# Plasmodium falciparum PF3D7_1349200 glutamate--tRNA ligase

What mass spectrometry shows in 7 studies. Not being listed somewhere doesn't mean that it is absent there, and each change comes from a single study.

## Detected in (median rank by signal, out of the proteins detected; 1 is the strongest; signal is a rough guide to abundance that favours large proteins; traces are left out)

* cultured cells  #180 of 3500 (3 studies, 160 to 410)
* stage V gametocytes  #180 of 2300 (1 study)
* asexual blood stage (Plasmodium falciparum with Homo sapiens)  #470 of 5900 (1 study)
* gametocytes  #570 of 4300 (1 study)
* cultured cells (Plasmodium falciparum with Homo sapiens)  #970 of 2500 (1 study)

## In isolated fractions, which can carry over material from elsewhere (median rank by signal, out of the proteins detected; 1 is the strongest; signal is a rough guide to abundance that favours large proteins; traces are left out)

* gametocytes, 25-35% sucrose fraction  #230 of 1600 (1 study)
* gametocytes, 45-60% sucrose fraction  #240 of 1700 (1 study)
* gametocytes, 35-45% sucrose fraction  #310 of 1700 (1 study)